Mus musculus Large ribosomal subunit protein eL22 (Rpl22) (entries 1 to 281 of 562)

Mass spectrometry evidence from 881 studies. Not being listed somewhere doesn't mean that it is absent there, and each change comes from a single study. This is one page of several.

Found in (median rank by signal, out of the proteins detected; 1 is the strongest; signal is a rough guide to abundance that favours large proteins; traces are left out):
forebrain excitatory neurons  rank 41 of 4700 (1 study)
cancer-associated fibroblasts  rank 45 of 5500 (1 study)
cecal submucosal edema  rank 29 of 2100 (1 study)
pluripotent stem cells  rank 55 of 7000 (1 study)
Neuro-2a cells  rank 54 of 5200 (4 studies, 29 to 260)
lung adenocarcinoma cells  rank 59 of 5500 (1 study)
hepatoma cells  rank 80 of 8600 (1 study)
cardiac outflow tract  rank 83 of 6200 (1 study)
splenic red pulp macrophages  rank 85 of 6400 (1 study)
BMA3.1A7 cells  rank 84 of 5500 (1 study)
neuroblastoma tumor  rank 100 of 8200 (2 studies, 84 to 120)
MEF cells  rank 81 of 5100 (1 study)
cultured microglia  rank 95 of 7000 (1 study)
γδT17 cells  rank 89 of 6100 (1 study)
pancreas  rank 98 of 7000 (3 studies, 97 to 520)
hematopoietic progenitor cells  rank 97 of 6600 (1 study)
peritoneal macrophages  rank 100 of 6800 (1 study)
intestinal crypts  rank 78 of 3800 (2 studies, 34 to 120)
inhibitory forebrain neurons  rank 79 of 3800 (1 study)
marginal zone B cells  rank 92 of 4900 (1 study)
J774A.1 cells  rank 74 of 3200 (2 studies, 46 to 100)
pancreatic epithelial cells  rank 97 of 5400 (1 study)
splenic marginal zone B cells  rank 93 of 4900 (1 study)
C2C12 cells  rank 110 of 6100 (2 studies, 100 to 110)
immortalized bone marrow-derived macrophages  rank 92 of 4400 (5 studies, 71 to 410)
pancreatic cancer organoids  rank 100 of 5100 (1 study)
Hepa 1-6 cells  rank 120 of 6100 (2 studies, 25 to 210)
small intestine  rank 120 of 6900 (1 study)
glomerulus  rank 100 of 4200 (5 studies, 62 to 580)
E0771 cells  rank 120 of 6000 (1 study)
IMG microglial cells  rank 140 of 7700 (2 studies, 91 to 190)
thymus  rank 140 of 7800 (3 studies, 110 to 360)
paw skin  rank 140 of 6900 (2 studies, 130 to 140)
intestinal epithelial cells  rank 140 of 7300 (1 study)
mini-oocytes  rank 140 of 6000 (1 study)
natural killer cells  rank 120 of 4600 (2 studies, 72 to 170)
prostate  rank 100 of 3100 (2 studies, 97 to 100)
blastocyst  rank 120 of 4200 (5 studies, 72 to 360)
stomach  rank 160 of 7700 (3 studies, 160 to 190)
spinal cord macrophages  rank 170 of 8400 (1 study)
mast cells  rank 150 of 6600 (1 study)
tenocytes  rank 150 of 6200 (1 study)
spleen  rank 150 of 6300 (12 studies, middle half 100 to 650)
large intestine  rank 170 of 7300 (1 study)
pancreatic cancer cells  rank 170 of 7100 (1 study)
leukemia stem cells  rank 160 of 6100 (2 studies, 130 to 180)
embryonic stem cells  rank 140 of 4900 (26 studies, middle half 71 to 330)
small cell lung cancer cells  rank 160 of 5700 (1 study)
CGR8 cells  rank 160 of 6000 (1 study)
dorsal root ganglion  rank 190 of 7900 (3 studies, 98 to 1800)
embryonic fibroblasts  rank 160 of 4800 (26 studies, middle half 94 to 390)
Hoxb8-derived macrophages  rank 160 of 5100 (2 studies, 100 to 220)
mammary tumor cells  rank 120 of 2800 (2 studies, 98 to 140)
CD8+ T cells  rank 180 of 6500 (15 studies, middle half 120 to 310)
abscess interface (Mus musculus with Staphylococcus aureus)  rank 110 of 2200 (1 study)
Paneth cells (Mus musculus with Salmonella enterica)  rank 160 of 4600 (1 study)
Hoxb8 progenitor cells  rank 160 of 4800 (1 study)
neural stem cells  rank 150 of 4000 (3 studies, 92 to 400)
Paneth cells  rank 160 of 4600 (1 study)
preCFU-E bone marrow progenitors  rank 160 of 4400 (1 study)
muscle stem cells  rank 190 of 5900 (2 studies, 110 to 270)
GT1-7 cells  rank 150 of 3700 (1 study)
fetal liver HSPCs  rank 150 of 3800 (1 study)
activated T cells  rank 140 of 2300 (1 study)
microglia  rank 220 of 5600 (10 studies, middle half 180 to 320)
Pfa1 embryonic fibroblasts  rank 130 of 1900 (1 study)
cytotoxic T cells  rank 240 of 6600 (5 studies, 150 to 300)
nucleus pulposus  rank 200 of 4300 (1 study)
Pfa1 cells  rank 200 of 4100 (1 study)
small intestine epithelium  rank 210 of 4200 (2 studies, 55 to 360)
RAW264.7 cells  rank 200 of 3800 (6 studies, 100 to 430)
gonadal white adipocytes  rank 280 of 7600 (1 study)
gastruloids  rank 230 of 5000 (1 study)
adipose tissue  rank 270 of 6500 (1 study)
C2C12 myotubes  rank 210 of 3700 (4 studies, 20 to 600)
jejunum  rank 250 of 5400 (3 studies, 170 to 260)
calvarial osteoblasts  rank 240 of 4800 (1 study)
kidney glomerulus  rank 320 of 8800 (1 study)
preMegE bone marrow progenitors  rank 220 of 4200 (1 study)
pre-B cells  rank 190 of 3000 (2 studies, 120 to 270)
BV-2 cells  rank 280 of 6000 (5 studies, 64 to 3600)
primary myoblasts  rank 260 of 5000 (2 studies, 100 to 420)
alveolar macrophages  rank 230 of 4000 (1 study)
T-cell blasts  rank 240 of 4100 (1 study)
bone marrow-derived macrophages (Mus musculus with Mycobacterium avium)  rank 170 of 2100 (1 study)
bone marrow-derived macrophages  rank 230 of 3600 (13 studies, middle half 210 to 550)
mIMCD-3 cells  rank 270 of 5100 (2 studies, 240 to 300)
RIL-175 cells  rank 170 of 1900 (1 study)
somites  rank 330 of 7500 (1 study)
J774A.1 cells (Mus musculus with Mycobacterium smegmatis)  rank 80 of 430 (1 study)
morula  rank 190 of 2400 (4 studies, 170 to 200)
kidney abscess (Mus musculus with Staphylococcus aureus)  rank 180 of 2100 (1 study)
posterior presomitic mesoderm  rank 340 of 7400 (1 study)
activated B cells  rank 350 of 7800 (2 studies, 210 to 490)
induced regulatory T cells  rank 240 of 3800 (1 study)
gonadal adipose tissue  rank 330 of 6400 (1 study)
muscle-tendon junction  rank 240 of 3400 (1 study)
bone marrow pro/pre-B cells  rank 270 of 4200 (1 study)
primary hepatocytes  rank 300 of 4900 (2 studies, 210 to 390)
AML12 cells  rank 270 of 4100 (3 studies, 110 to 660)
LSK hematopoietic stem and progenitor cells  rank 170 of 1500 (1 study)
anterior presomitic mesoderm  rank 370 of 7500 (1 study)
oocytes  rank 230 of 2800 (6 studies, 150 to 630)
naive CD8+ T cells  rank 300 of 4700 (2 studies, 150 to 450)
Ba/F3 cells  rank 320 of 4900 (3 studies, 320 to 680)
podocytes  rank 340 of 5500 (2 studies, 240 to 440)
Y1 cells  rank 270 of 3400 (1 study)
femur  rank 370 of 6200 (1 study)
forearm bone  rank 380 of 6400 (1 study)
embryonic cerebral cortex  rank 380 of 6200 (2 studies, 230 to 520)
macrophages  rank 360 of 5500 (2 studies, 280 to 440)
pelvis  rank 380 of 6100 (1 study)
head  rank 380 of 5800 (1 study)
NIH-3T3 cells  rank 320 of 4100 (10 studies, middle half 170 to 350)
cortical cultures (Mus musculus with Human alphaherpesvirus 1)  rank 320 of 4100 (1 study)
late 1-cell embryo  rank 360 of 5200 (2 studies, 280 to 440)
blood progenitor cells  rank 450 of 8300 (1 study)
CLU177 cells  rank 320 of 4100 (1 study)
bone marrow  rank 260 of 2600 (5 studies, 60 to 640)
cortical neurons  rank 350 of 4900 (9 studies, middle half 290 to 410)
MII oocytes  rank 360 of 5200 (3 studies, 270 to 390)
spermatocytes  rank 430 of 7000 (1 study)
embryo  rank 380 of 5400 (2 studies, 340 to 420)
germinal vesicle oocytes  rank 320 of 3800 (2 studies, 200 to 450)
lineage-negative bone marrow cells  rank 340 of 4000 (1 study)
midbrain  rank 390 of 5100 (1 study)
primary neurons  rank 390 of 5000 (2 studies, 290 to 480)
CD4+ T cells  rank 430 of 6100 (9 studies, middle half 110 to 970)
retinal progenitor cells  rank 380 of 4700 (1 study)
hippocampal CA pyramidal cell layer  rank 350 of 3800 (1 study)
Hoxb8-derived neutrophils  rank 360 of 3900 (1 study)
MutuDC cells  rank 460 of 6400 (1 study)
preosteoclasts  rank 430 of 5600 (1 study)
thoracic aorta  rank 520 of 7900 (1 study)
3T3-L1 adipocytes  rank 320 of 3000 (1 study)
spleen B cells  rank 460 of 5900 (2 studies, 440 to 480)
kidney tubules  rank 460 of 6100 (2 studies, 390 to 540)
CT26 cells  rank 270 of 2100 (1 study)
dentate gyrus granule cell layer  rank 370 of 3700 (1 study)
LM3 cells  rank 470 of 5800 (1 study)
calvaria  rank 420 of 4600 (1 study)
cortical neurons (Mus musculus with West Nile virus)  rank 430 of 4800 (1 study)
bone marrow-derived dendritic cells  rank 340 of 2900 (2 studies, 170 to 500)
bEnd.3 cells  rank 470 of 5300 (2 studies, 170 to 770)
kidney medullary cells  rank 420 of 4200 (1 study)
glomeruli  rank 640 of 9700 (1 study)
late 2-cell embryo  rank 470 of 5200 (2 studies, 370 to 560)
ovary  rank 540 of 6900 (2 studies, 300 to 780)
cortical GFP-negative cells  rank 410 of 3900 (2 studies, 360 to 460)
peritoneal exudate cells  rank 450 of 4700 (1 study)
brainstem  rank 460 of 5000 (2 studies, 390 to 540)
renal proximal tubule cells  rank 300 of 2000 (1 study)
iKras PDAC cells  rank 480 of 5100 (1 study)
cortical cultures  rank 350 of 2700 (2 studies, 340 to 360)
liver  rank 450 of 4500 (94 studies, middle half 280 to 890)
tail tendon  rank 330 of 2300 (1 study)
intestinal organoids  rank 470 of 4600 (3 studies, 210 to 500)
immortalized macrophages  rank 410 of 3400 (2 studies, 290 to 520)
colon (Mus musculus with Citrobacter rodentium)  rank 480 of 4700 (1 study)
pancreatic islets  rank 520 of 5500 (7 studies, 110 to 1200)
skin  rank 360 of 2700 (3 studies, 110 to 840)
pulmonary artery smooth muscle cells  rank 330 of 2200 (1 study)
Th2 cells  rank 600 of 7100 (1 study)
lung tumor-derived cells  rank 300 of 1800 (1 study)
MPC3 cells  rank 360 of 2500 (1 study)
MIN6 cells  rank 530 of 5600 (2 studies, 480 to 580)
subcutaneous white adipose tissue  rank 560 of 6100 (3 studies, 350 to 680)
bone marrow monocytes  rank 460 of 4100 (1 study)
bone marrow-derived dendritic cells (Mus musculus with Murine coronavirus)  rank 360 of 2600 (1 study)
testis  rank 550 of 5900 (7 studies, 170 to 4000)
visceral adipose tissue  rank 570 of 6300 (2 studies, 560 to 590)
brown adipose tissue  rank 450 of 3800 (10 studies, middle half 340 to 590)
Purkinje cells  rank 370 of 2600 (1 study)
pericytes  rank 520 of 5000 (1 study)
bone marrow stromal cells  rank 210 of 800 (1 study)
naive CD4+ T cells  rank 460 of 3800 (3 studies, 440 to 840)
sciatic nerve  rank 550 of 5500 (6 studies, 310 to 1600)
intestine  rank 580 of 6000 (4 studies, 210 to 1000)
lung  rank 550 of 5400 (18 studies, middle half 330 to 960)
back skin  rank 460 of 3600 (1 study)
granulosa cells  rank 430 of 3200 (1 study)
ileum  rank 470 of 3600 (2 studies, 250 to 690)
colon  rank 460 of 3400 (11 studies, middle half 340 to 590)
TtT/GF cells  rank 350 of 2000 (1 study)
cerebellum  rank 540 of 4500 (10 studies, middle half 390 to 790)
osteoclasts  rank 470 of 3400 (1 study)
blood myeloid cells  rank 620 of 6000 (1 study)
AML cells  rank 600 of 5600 (1 study)
Renca cells  rank 250 of 920 (1 study)
Hoxb8-FL cells  rank 420 of 2600 (1 study)
tendon  rank 460 of 3000 (2 studies, 220 to 700)
saliva  rank 440 of 2700 (1 study)
hippocampal neurons  rank 720 of 7300 (2 studies, 170 to 1300)
C2C12 myoblasts  rank 350 of 1700 (1 study)
activated CD4+ T cells  rank 580 of 4600 (2 studies, 250 to 910)
round spermatids  rank 680 of 6100 (2 studies, 460 to 900)
ileum (Mus musculus with Schistosoma mansoni)  rank 300 of 1100 (1 study)
bone marrow inflammatory monocytes  rank 770 of 6700 (1 study)
left atrium  rank 690 of 5300 (2 studies, 300 to 1100)
bone marrow myeloid cells  rank 160 of 300 (1 study)
dentate gyrus  rank 590 of 3800 (2 studies, 300 to 880)
colonic mucus  rank 370 of 1500 (1 study)
colon crypt stem cells  rank 380 of 1600 (1 study)
skeletal muscle  rank 540 of 3200 (17 studies, middle half 370 to 700)
right ventricle  rank 660 of 4800 (4 studies, 320 to 1200)
splenic CD4+ T cells  rank 400 of 1700 (1 study)
tear fluid  rank 350 of 1300 (2 studies, 250 to 460)
left ventricle  rank 670 of 4700 (6 studies, 340 to 1400)
Th17 cells  rank 660 of 4600 (2 studies, 270 to 1100)
colon secretory progenitor cells  rank 330 of 1100 (1 study)
4-cell embryo  rank 550 of 3100 (2 studies, 480 to 620)
epididymal white adipose tissue  rank 690 of 4800 (5 studies, 480 to 2100)
mesangial cells  rank 590 of 3500 (1 study)
tibialis anterior muscle  rank 500 of 2500 (2 studies, 270 to 730)
periodontal ligament  rank 220 of 500 (1 study)
peritoneal mast cells  rank 690 of 4700 (1 study)
right atrium  rank 750 of 5500 (2 studies, 290 to 1200)
NCU10K cells  rank 600 of 3600 (1 study)
hepatocytes  rank 740 of 5300 (4 studies, 180 to 1900)
subcutaneous adipose tissue  rank 810 of 6200 (2 studies, 650 to 960)
fibroblasts  rank 820 of 6400 (2 studies, 280 to 1400)
neural progenitor cells  rank 510 of 2400 (3 studies, 100 to 770)
cardiac endothelial cells  rank 490 of 2100 (1 study)
frontal cortex  rank 690 of 4200 (3 studies, 530 to 720)
glomerular endothelial cells  rank 680 of 4000 (1 study)
colon absorptive progenitor cells  rank 440 of 1600 (1 study)
cecum  rank 700 of 4200 (1 study)
KP-1 cells  rank 650 of 3600 (1 study)
skeletal muscle fibers  rank 420 of 1500 (3 studies, 370 to 1100)
brain endothelial cells  rank 670 of 3700 (6 studies, 410 to 1300)
KPK cells  rank 670 of 3700 (1 study)
bone marrow neutrophils  rank 680 of 3700 (4 studies, 180 to 2100)
kidney cortex  rank 470 of 1700 (2 studies, 280 to 660)
hematopoietic stem cells  rank 440 of 1500 (3 studies, 130 to 770)
lymph node fibroblastic reticular cells  rank 590 of 2800 (1 study)
proximal colon  rank 870 of 5900 (1 study)
full-grown oocytes  rank 650 of 3200 (2 studies, 450 to 840)
reprogrammed hepatocytes  rank 720 of 3800 (1 study)
circle of Willis  rank 740 of 4000 (1 study)
8-cell embryo  rank 580 of 2400 (3 studies, 280 to 740)
retina  rank 650 of 3100 (15 studies, middle half 390 to 1100)
gastrocnemius muscle  rank 690 of 3400 (5 studies, 320 to 1000)
monocytic MDSCs  rank 510 of 1900 (1 study)
lens  rank 660 of 3100 (2 studies, 570 to 750)
soleus muscle  rank 780 of 4200 (7 studies, 490 to 940)
aorta  rank 750 of 4000 (4 studies, 260 to 920)
forepaw  rank 710 of 3500 (1 study)
colon enterocytes  rank 470 of 1500 (1 study)
hippocampal slice culture  rank 510 of 1800 (1 study)
neural retina  rank 960 of 6200 (2 studies, 310 to 1600)
T cells  rank 870 of 5100 (4 studies, 180 to 2300)
blood plasma  rank 510 of 1700 (2 studies, 430 to 600)
kidney  rank 880 of 5100 (25 studies, middle half 380 to 1200)
spermatogonia  rank 950 of 5900 (2 studies, 540 to 1400)
B cells  rank 970 of 6000 (3 studies, 710 to 2200)
suprachiasmatic nucleus  rank 480 of 1500 (1 study)
colon tuft cells  rank 360 of 830 (1 study)
neocortex  rank 900 of 5100 (1 study)
superior mesenteric artery  rank 630 of 2400 (1 study)
cortical thymic epithelial cells  rank 700 of 2900 (1 study)
spleen T cells  rank 750 of 3300 (1 study)
distal colon  rank 1000 of 6000 (1 study)
liver-recruited macrophages  rank 900 of 4600 (1 study)
intestinal villus  rank 430 of 1000 (1 study)
activated splenocytes  rank 960 of 5000 (1 study)
hippocampal graft (Homo sapiens with Mus musculus)  rank 1200 of 7600 (1 study)
spinal cord  rank 780 of 3300 (5 studies, 390 to 1200)
intestinal crypt (Paneth cell-enriched)  rank 430 of 1000 (1 study)
cone photoreceptors  rank 460 of 1100 (1 study)
cardiomyocytes  rank 870 of 3900 (2 studies, 500 to 1200)
hippocampus  rank 920 of 4300 (39 studies, middle half 660 to 1500)
heart  rank 850 of 3600 (35 studies, middle half 550 to 1300)
reticulocytes  rank 640 of 2000 (1 study)
heart left ventricle  rank 790 of 2900 (7 studies, 360 to 2400)
hypothalamus  rank 1000 of 5000 (8 studies, middle half 980 to 1200)
aortic root  rank 760 of 2400 (1 study)
rod photoreceptors  rank 500 of 1100 (1 study)
extensor digitorum longus muscle  rank 900 of 3400 (2 studies, 760 to 1000)
quadriceps muscle  rank 870 of 3100 (3 studies, 740 to 1100)
brain  rank 1100 of 5200 (42 studies, middle half 640 to 2000)
cerebral cortex  rank 1100 of 4500 (15 studies, middle half 660 to 1700)